Title: Staphylococcus aureus SAUSA300_2447 (DUF2188 domain-containing protein)

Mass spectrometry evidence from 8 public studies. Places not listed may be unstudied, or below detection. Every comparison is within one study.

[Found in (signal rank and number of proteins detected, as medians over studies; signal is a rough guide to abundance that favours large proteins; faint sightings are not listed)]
* cultured cells  no. 530 of 1400 (6 studies, 210 to 970)

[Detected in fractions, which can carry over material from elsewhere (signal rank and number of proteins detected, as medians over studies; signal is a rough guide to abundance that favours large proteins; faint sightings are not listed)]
* cultured cells, culture medium  no. 380 of 1400 (1 study)

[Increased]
* xdrA mutant vs wild type, stationary phase (15 h) [secreted proteins (TCA-precipitated culture supernatant) of Staphylococcus aureus USA300 LAC grown in TSB for 15 h]: 1.8x (n=3)
* 500 µM 2,2-dipyridyl (6 h) vs untreated [Staphylococcus aureus USA300 LAC wild-type cells grown in TSB]: 2.1x (n=3)
* 16 h vs 3 h of growth [secreted proteins from Staphylococcus aureus USA300 LAC cultures grown in TSB]: 2.6x (n=4)
* cefazolin (16 µg/mL) vs untreated [Staphylococcus aureus USA300 JE2 cultures in BHI broth]: 7.6x (n=3)

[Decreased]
* Stk1 (pknB) disruption vs control sdrE disruption [Staphylococcus aureus USA300 JE2 transposon mutants grown overnight in Todd Hewitt broth]: 1.8x (n=4)
* 6 µM L15 (5 h) vs DMSO [Staphylococcus aureus USA300 Lac (JE2) cells]: 2.9x (n=4)

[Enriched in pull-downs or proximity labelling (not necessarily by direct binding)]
* PL10 probe enrichment vs DMSO [probe-labelled proteins enriched from live Staphylococcus aureus USA300 TnpdxS cells]: 2.2x (n=3)
* PL11 probe enrichment vs DMSO [probe-labelled proteins enriched from live Staphylococcus aureus USA300 TnpdxS cells]: 2.7x (n=3)